Title: ydiR, Type II restriction enzyme BsuMI component YdiR, Bacillus subtilis [O35025]

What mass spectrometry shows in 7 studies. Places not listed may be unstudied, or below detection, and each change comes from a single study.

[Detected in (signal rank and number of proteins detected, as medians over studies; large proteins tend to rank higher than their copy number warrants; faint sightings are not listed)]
cultured cells; rank 870 of 1700 (5 studies, 310 to 1500)
pellicle biofilm; rank 1300 of 2500 (1 study)

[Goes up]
subtilin-induced IsaA production (2 h) vs non-induced, in crude membrane fraction of Bacillus subtilis 168 carrying pRAG3::isaA grown in LB medium: quantified only in IsaA induced (n=3)
3% ethanol (60 min) vs untreated, in stressosome deletion strain, in Bacillus subtilis PY79 cells with clean deletion of rsbRA-rsbS and all other stressosome components: 1.7× (n=3)

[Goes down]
transition phase vs late exponential phase, wild type, in Bacillus subtilis 168 cells grown in LB: 1.6× (n=4)